# LOC100779764 (Large ribosomal subunit protein uL4 C-terminal domain-containing protein) in Glycine max

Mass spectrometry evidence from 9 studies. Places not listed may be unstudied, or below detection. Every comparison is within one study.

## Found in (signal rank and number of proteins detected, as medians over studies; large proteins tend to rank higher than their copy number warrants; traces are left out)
radicle: rank 26 of 3100 (1 study)
root: rank 47 of 5500 (1 study)
tofu: rank 78 of 1300 (1 study)
tempeh (microbial community with Glycine max): rank 100 of 1100 (1 study)
alternative protein food: rank 290 of 4300 (1 study)
miso (microbial community with Glycine max): rank 160 of 1200 (1 study)
seed: rank 520 of 3500 (1 study)
leaf: rank 560 of 1800 (4 studies, 79 to 900)

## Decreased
low phosphate vs high phosphate — first trifoliate leaves of soybean (Williams 82) seedlings grown hydroponically — 1.9-fold (n=3)